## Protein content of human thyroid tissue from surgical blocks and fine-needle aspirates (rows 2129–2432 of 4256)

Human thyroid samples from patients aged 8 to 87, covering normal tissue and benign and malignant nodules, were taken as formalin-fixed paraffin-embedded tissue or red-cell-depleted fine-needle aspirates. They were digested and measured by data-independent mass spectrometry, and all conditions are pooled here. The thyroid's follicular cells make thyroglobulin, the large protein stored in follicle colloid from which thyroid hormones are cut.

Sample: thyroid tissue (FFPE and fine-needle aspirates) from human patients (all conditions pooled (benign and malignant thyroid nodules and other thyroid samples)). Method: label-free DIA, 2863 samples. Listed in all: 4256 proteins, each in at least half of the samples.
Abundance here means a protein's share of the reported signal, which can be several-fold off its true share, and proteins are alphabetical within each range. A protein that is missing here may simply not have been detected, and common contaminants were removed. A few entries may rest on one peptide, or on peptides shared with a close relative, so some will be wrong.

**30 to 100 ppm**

| gene | description |
| --- | --- |
| AGO2 | Protein argonaute-2 |
| ALCAM | CD166 antigen |
| AP1S1 | AP-1 complex subunit sigma-1A |
| APOL2 | Apolipoprotein L2 |
| ARMCX1 | Armadillo repeat-containing X-linked protein 1 |
| ARMCX3 | Armadillo repeat-containing X-linked protein 3 |
| ARRB1 | Beta-arrestin-1 |
| ASMTL | Probable bifunctional dTTP/UTP pyrophosphatase/methyltransferase protein |
| BAG3 | BAG family molecular chaperone regulator 3 |
| CAB39 | Calcium-binding protein 39 |
| CDH13 | Cadherin-13 |
| CES1 | Liver carboxylesterase 1 |
| CFD | Complement factor D |
| CHMP6 | Charged multivesicular body protein 6 |
| CLN5 | Bis(monoacylglycero)phosphate synthase CLN5 |
| CREB1 | Cyclic AMP-responsive element-binding protein 1 |
| CSTF3 | Cleavage stimulation factor subunit 3 |
| CTNNBL1 | Beta-catenin-like protein 1 |
| DARS2 | Aspartate--tRNA ligase, mitochondrial |
| DCAKD | Dephospho-CoA kinase domain-containing protein |
| DDR1 | Epithelial discoidin domain-containing receptor 1 |
| DDX21 | Nucleolar RNA helicase 2 |
| DHRS7B | Dehydrogenase/reductase SDR family member 7B |
| DNAJA1 | DnaJ homolog subfamily A member 1 |
| DNAJA2 | DnaJ homolog subfamily A member 2 |
| DNAJB1 | DnaJ homolog subfamily B member 1 |
| DRAP1 | Dr1-associated corepressor |
| EBP | 3-beta-hydroxysteroid-Delta(8),Delta(7)-isomerase |
| EDF1 | Endothelial differentiation-related factor 1 |
| EEA1 | Early endosome antigen 1 |
| EIF2B3 | Translation initiation factor eIF2B subunit gamma |
| ELMO1 | Engulfment and cell motility protein 1 |
| EMC4 | ER membrane protein complex subunit 4 |
| EMC7 | Endoplasmic reticulum membrane protein complex subunit 7 |
| EML3 | Echinoderm microtubule-associated protein-like 3 |
| EPN1 | Epsin-1 |
| EPS8L2 | Epidermal growth factor receptor kinase substrate 8-like protein 2 |
| ETFDH | Electron transfer flavoprotein-ubiquinone oxidoreductase, mitochondrial |
| EXOC1 | Exocyst complex component 1 |
| EXOC3 | Exocyst complex component 3 |
| F12 | Coagulation factor XII |
| FNTA | Protein farnesyltransferase/geranylgeranyltransferase type-1 subunit alpha |
| GAK | Cyclin-G-associated kinase |
| GAPVD1 | GTPase-activating protein and VPS9 domain-containing protein 1 |
| GATD1 | Glutamine amidotransferase-like class 1 domain-containing protein 1 |
| GLA | Alpha-galactosidase A |
| GLRX5 | Glutaredoxin-related protein 5, mitochondrial |
| GPAA1 | GPI-anchor transamidase component GPAA1 |
| HCLS1 | Hematopoietic lineage cell-specific protein |
| HS1BP3 | HCLS1-binding protein 3 |
| ILKAP | Integrin-linked kinase-associated serine/threonine phosphatase 2C |
| ISOC1 | Isochorismatase domain-containing protein 1 |
| JPT2 | Jupiter microtubule associated homolog 2 |
| LBP | Lipopolysaccharide-binding protein |
| LCMT1 | Leucine carboxyl methyltransferase 1 |
| LIMS1 | LIM and senescent cell antigen-like-containing domain protein 1 |
| LMCD1 | LIM and cysteine-rich domains protein 1 |
| LMOD1 | Leiomodin-1 |
| LSM1 | U6 snRNA-associated Sm-like protein LSm1 |
| MAP4K4 | Mitogen-activated protein kinase kinase kinase kinase 4 |
| MIEN1 | Migration and invasion enhancer 1 |
| MOB1B | MOB kinase activator 1B |
| MRPL49 | Large ribosomal subunit protein mL49 |
| MRPL50 | Large ribosomal subunit protein mL50 |
| MRPL58 | Large ribosomal subunit protein mL62 |
| MRPS26 | Small ribosomal subunit protein mS26 |
| MSH2 | DNA mismatch repair protein Msh2 |
| NAE1 | NEDD8-activating enzyme E1 regulatory subunit |
| NAT14 | Probable N-acetyltransferase 14 |
| NDUFS4 | NADH dehydrogenase [ubiquinone] iron-sulfur protein 4, mitochondrial |
| NEK7 | Serine/threonine-protein kinase Nek7 |
| NFS1 | Cysteine desulfurase |
| NSUN2 | RNA cytosine C(5)-methyltransferase NSUN2 |
| NUP205 | Nuclear pore complex protein Nup205 |
| P0DOX3 | Immunoglobulin delta heavy chain |
| PAIP1 | Polyadenylate-binding protein-interacting protein 1 |
| PAPSS1 | Bifunctional 3'-phosphoadenosine 5'-phosphosulfate synthase 1 |
| PAX8 | Paired box protein Pax-8 |
| PDE12 | 2',5'-phosphodiesterase 12 |
| PDP1 | [Pyruvate dehydrogenase [acetyl-transferring]]-phosphatase 1, mitochondrial |
| PDPR | Pyruvate dehydrogenase phosphatase regulatory subunit, mitochondrial |
| PITPNA | Phosphatidylinositol transfer protein alpha isoform |
| PMM2 | Phosphomannomutase 2 |
| PMPCA | Mitochondrial-processing peptidase subunit alpha |
| PRPF4 | U4/U6 small nuclear ribonucleoprotein Prp4 |
| PRPF40A | Pre-mRNA-processing factor 40 homolog A |
| PSIP1 | PC4 and SFRS1-interacting protein |
| PTK7 | Inactive tyrosine-protein kinase 7 |
| PYCARD | Apoptosis-associated speck-like protein containing a CARD |
| RAB8B | Ras-related protein Rab-8B |
| RAC2 | Ras-related C3 botulinum toxin substrate 2 |
| RAE1 | mRNA export factor RAE1 |
| RANGAP1 | Ran GTPase-activating protein 1 |
| RDH13 | Retinol dehydrogenase 13 |
| RFTN1 | Raftlin |
| RMDN3 | Regulator of microtubule dynamics protein 3 |
| SEC16A | Protein transport protein Sec16A |
| SEC63 | Translocation protein SEC63 homolog |
| SELENOM | Selenoprotein M |
| SERPINA4 | Kallistatin |
| SF3A2 | Splicing factor 3A subunit 2 |
| SGSH | N-sulphoglucosamine sulphohydrolase |
| SLK | STE20-like serine/threonine-protein kinase |
| SNX27 | Sorting nexin-27 |
| SNX6 | Sorting nexin-6 |
| SRSF4 | Serine/arginine-rich splicing factor 4 |
| TRIP6 | Thyroid receptor-interacting protein 6 |
| UBA5 | Ubiquitin-like modifier-activating enzyme 5 |
| UBLCP1 | Ubiquitin-like domain-containing CTD phosphatase 1 |
| UBXN4 | UBX domain-containing protein 4 |
| USP15 | Ubiquitin carboxyl-terminal hydrolase 15 |
| VPS33A | Vacuolar protein sorting-associated protein 33A |
| VWA8 | von Willebrand factor A domain-containing protein 8 |
| WDR82 | WD repeat-containing protein 82 |

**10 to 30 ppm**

| gene | protein name |
| --- | --- |
| AAK1 | AP2-associated protein kinase 1 |
| ABCF1 | ATP-binding cassette sub-family F member 1 |
| ABCF3 | ATP-binding cassette sub-family F member 3 |
| ACSS1 | Acetyl-coenzyme A synthetase 2-like, mitochondrial |
| ACSS3 | Acyl-CoA synthetase short-chain family member 3, mitochondrial |
| AFM | Afamin |
| AGO1 | Protein argonaute-1 |
| AGO3 | Protein argonaute-3 |
| AIDA | Axin interactor, dorsalization-associated protein |
| AP3M1 | AP-3 complex subunit mu-1 |
| ARAF | Serine/threonine-protein kinase A-Raf |
| ARHGAP18 | Rho GTPase-activating protein 18 |
| ASCC3 | Activating signal cointegrator 1 complex subunit 3 |
| ATP5MF | ATP synthase F(0) complex subunit f, mitochondrial |
| ATP6AP1 | V-type proton ATPase subunit S1 |
| CACYBP | Calcyclin-binding protein |
| CARS1 | Cysteine--tRNA ligase, cytoplasmic |
| CCDC22 | Coiled-coil domain-containing protein 22 |
| CCDC47 | PAT complex subunit CCDC47 |
| CD36 | Platelet glycoprotein 4 |
| CDH5 | Cadherin-5 |
| CISD2 | CDGSH iron-sulfur domain-containing protein 2 |
| CLCC1 | Chloride channel CLIC-like protein 1 |
| CLEC11A | C-type lectin domain family 11 member A |
| CLPP | ATP-dependent Clp protease proteolytic subunit, mitochondrial |
| CNOT1 | CCR4-NOT transcription complex subunit 1 |
| CNOT3 | CCR4-NOT transcription complex subunit 3 |
| COA3 | Cytochrome c oxidase assembly factor 3 homolog, mitochondrial |
| COL6A6 | Collagen alpha-6(VI) chain |
| COPG2 | Coatomer subunit gamma-2 |
| COPS5 | COP9 signalosome complex subunit 5 |
| COPS7A | COP9 signalosome complex subunit 7a |
| COX20 | Cytochrome c oxidase assembly protein COX20, mitochondrial |
| CPSF3 | Cleavage and polyadenylation specificity factor subunit 3 |
| CRTAP | Cartilage-associated protein |
| CUL3 | Cullin-3 |
| CUL5 | Cullin-5 |
| DDI2 | Protein DDI1 homolog 2 |
| DHRS1 | Dehydrogenase/reductase SDR family member 1 |
| DHX30 | ATP-dependent RNA helicase DHX30 |
| DNAJC7 | DnaJ homolog subfamily C member 7 |
| DRG1 | Developmentally-regulated GTP-binding protein 1 |
| DST | Dystonin |
| DTNB | Dystrobrevin beta |
| EIF2B4 | Translation initiation factor eIF2B subunit delta |
| EIPR1 | EARP and GARP complex-interacting protein 1 |
| EMC8 | ER membrane protein complex subunit 8 |
| EMILIN2 | EMILIN-2 |
| EPB41 | Protein 4.1 |
| EPS15 | Epidermal growth factor receptor substrate 15 |
| EPS15L1 | Epidermal growth factor receptor substrate 15-like 1 |
| EVPL | Envoplakin |
| EXOC4 | Exocyst complex component 4 |
| EXOC7 | Exocyst complex component 7 |
| EXOC8 | Exocyst complex component 8 |
| EXOSC3 | Exosome complex component RRP40 |
| FCSK | L-fucose kinase |
| FIP1L1 | Pre-mRNA 3'-end-processing factor FIP1 |
| FKBP5 | Peptidyl-prolyl cis-trans isomerase FKBP5 |
| FKBP8 | Peptidyl-prolyl cis-trans isomerase FKBP8 |
| FYCO1 | FYVE and coiled-coil domain-containing protein 1 |
| GGT1 | Glutathione hydrolase 1 proenzyme |
| GLRX3 | Glutaredoxin-3 |
| GMPPA | Mannose-1-phosphate guanylyltransferase regulatory subunit alpha |
| GOLGA2 | Golgin subfamily A member 2 |
| HMGB3 | High mobility group protein B3 |
| HMOX2 | Heme oxygenase 2 |
| HSPA2 | Heat shock-related 70 kDa protein 2 |
| HSPBP1 | Hsp70-binding protein 1 |
| HTATIP2 | Protein HTATIP2 |
| HYI | Putative hydroxypyruvate isomerase |
| IDE | Insulin-degrading enzyme |
| ISCA2 | Iron-sulfur cluster assembly 2 homolog, mitochondrial |
| ITGB5 | Integrin beta-5 |
| KPNA3 | Importin subunit alpha-4 |
| LSM2 | U6 snRNA-associated Sm-like protein LSm2 |
| LSM4 | U6 snRNA-associated Sm-like protein LSm4 |
| LTBP1 | Latent-transforming growth factor beta-binding protein 1 |
| MAGED2 | Melanoma-associated antigen D2 |
| MAGOH | Protein mago nashi homolog |
| MAN2A1 | Alpha-mannosidase 2 |
| MAP1LC3B2 | Microtubule-associated protein 1 light chain 3 beta 2 |
| MCM3 | DNA replication licensing factor MCM3 |
| MFN2 | Mitofusin-2 |
| MNDA | Myeloid cell nuclear differentiation antigen |
| MRC2 | C-type mannose receptor 2 |
| MRI1 | Methylthioribose-1-phosphate isomerase |
| MROH1 | Maestro heat-like repeat-containing protein family member 1 |
| MRPL13 | Large ribosomal subunit protein uL13m |
| MRPL21 | Large ribosomal subunit protein bL21m |
| MRPL4 | Large ribosomal subunit protein uL4m |
| MRPL41 | Large ribosomal subunit protein mL41 |
| MRPL45 | Large ribosomal subunit protein mL45 |
| MRPL48 | Large ribosomal subunit protein mL48 |
| MRPS16 | Small ribosomal subunit protein bS16m |
| MRPS25 | Small ribosomal subunit protein mS25 |
| MT-ATP6 | ATP synthase F(0) complex subunit a |
| MYADM | Myeloid-associated differentiation marker |
| MYEF2 | Myelin expression factor 2 |
| MYL4 | Myosin light chain 4 |
| MYL6B | Myosin light chain 6B |
| MYO1G | Unconventional myosin-Ig |
| NAA15 | N-alpha-acetyltransferase 15, NatA auxiliary subunit |
| NAGLU | Alpha-N-acetylglucosaminidase |
| NAPG | Gamma-soluble NSF attachment protein |
| NARS2 | Asparaginyl-tRNA synthetase |
| NCBP1 | Nuclear cap-binding protein subunit 1 |
| NDUFAF3 | NADH dehydrogenase [ubiquinone] 1 alpha subcomplex assembly factor 3 |
| NEK9 | Serine/threonine-protein kinase Nek9 |
| NIF3L1 | NIF3-like protein 1 |
| NLN | Neurolysin, mitochondrial |
| NMT1 | Glycylpeptide N-tetradecanoyltransferase 1 |
| NOP10 | H/ACA ribonucleoprotein complex subunit 3 |
| NUBP2 | Cytosolic Fe-S cluster assembly factor NUBP2 |
| NUDT16L1 | Tudor-interacting repair regulator protein |
| NUDT19 | Acyl-coenzyme A diphosphatase NUDT19 |
| NUDT3 | Diphosphoinositol polyphosphate phosphohydrolase 1 |
| NUP155 | Nuclear pore complex protein Nup155 |
| NUP160 | Nuclear pore complex protein Nup160 |
| NUP54 | Nucleoporin p54 |
| NUP98 | Nuclear pore complex protein Nup98-Nup96 |
| OAS3 | 2'-5'-oligoadenylate synthase 3 |
| OCIAD2 | OCIA domain-containing protein 2 |
| PI4K2A | Phosphatidylinositol 4-kinase type 2-alpha |
| PKP4 | Plakophilin-4 |
| PLOD1 | Procollagen-lysine,2-oxoglutarate 5-dioxygenase 1 |
| PMPCB | Mitochondrial-processing peptidase subunit beta |
| PPIC | Peptidyl-prolyl cis-trans isomerase C |
| PPIG | Peptidyl-prolyl cis-trans isomerase G |
| PPP1R21 | Protein phosphatase 1 regulatory subunit 21 |
| PPP6C | Serine/threonine-protein phosphatase 6 catalytic subunit |
| PROCR | Endothelial protein C receptor |
| PRRC1 | Protein PRRC1 |
| PTCD3 | Small ribosomal subunit protein mS39 |
| PTPN1 | Tyrosine-protein phosphatase non-receptor type 1 |
| QNG1 | Queuosine 5'-phosphate N-glycosylase/hydrolase |
| QTRT1 | Queuine tRNA-ribosyltransferase catalytic subunit 1 |
| RAB4B | Ras-related protein Rab-4B |
| RABL6 | Rab-like protein 6 |
| RBBP7 | Histone-binding protein RBBP7 |
| RBFOX2 | RNA binding protein fox-1 homolog 2 |
| RBM17 | Splicing factor 45 |
| RBM47 | RNA-binding protein 47 |
| RBP4 | Retinol-binding protein 4 |
| RCN2 | Reticulocalbin-2 |
| RHOT2 | Mitochondrial Rho GTPase 2 |
| RMDN1 | Regulator of microtubule dynamics protein 1 |
| RTCA | RNA 3'-terminal phosphate cyclase |
| S100A16 | Protein S100-A16 |
| SCAMP2 | Secretory carrier-associated membrane protein 2 |
| SEC13 | Protein SEC13 homolog |
| SF3B6 | Splicing factor 3B subunit 6 |
| SHTN1 | Shootin-1 |
| SKIC2 | Superkiller complex protein 2 |
| SLC30A9 | Proton-coupled zinc antiporter SLC30A9, mitochondrial |
| SLFN5 | Schlafen family member 5 |
| SMARCB1 | SWI/SNF-related matrix-associated actin-dependent regulator of chromatin subfamily B member 1 |
| SNAPIN | SNARE-associated protein Snapin |
| SNRPC | U1 small nuclear ribonucleoprotein C |
| SRP72 | Signal recognition particle subunit SRP72 |
| STAT6 | Signal transducer and activator of transcription 6 |
| STAU1 | Double-stranded RNA-binding protein Staufen homolog 1 |
| STK24 | Serine/threonine-protein kinase 24 |
| STXBP1 | Syntaxin-binding protein 1 |
| SUPT6H | Transcription elongation factor SPT6 |
| SYK | Tyrosine-protein kinase SYK |
| SYNGR2 | Synaptogyrin-2 |
| SYTL1 | Synaptotagmin-like protein 1 |
| TAOK3 | Serine/threonine-protein kinase TAO3 |
| TBC1D17 | TBC1 domain family member 17 |
| THOC3 | THO complex subunit 3 |
| TIA1 | Cytotoxic granule associated RNA binding protein TIA1 |
| TIMM44 | Mitochondrial import inner membrane translocase subunit TIM44 |
| TIMM50 | Mitochondrial import inner membrane translocase subunit TIM50 |
| TM7SF2 | Delta(14)-sterol reductase TM7SF2 |
| TRAPPC5 | Trafficking protein particle complex subunit 5 |
| TRIOBP | TRIO and F-actin-binding protein |
| TRNT1 | CCA tRNA nucleotidyltransferase 1, mitochondrial |
| TSG101 | Tumor susceptibility gene 101 protein |
| TSNAX | Translin-associated protein X |
| UACA | Uveal autoantigen with coiled-coil domains and ankyrin repeats |
| UROD | Uroporphyrinogen decarboxylase |
| VPS11 | Vacuolar protein sorting-associated protein 11 homolog |
| VPS35L | VPS35 endosomal protein-sorting factor-like |
| VPS36 | Vacuolar protein-sorting-associated protein 36 |
| WDR77 | Methylosome protein WDR77 |
| WFS1 | Wolframin |
| YES1 | Tyrosine-protein kinase Yes |
| YKT6 | Synaptobrevin homolog YKT6 |
| ZFPL1 | Zinc finger protein-like 1 |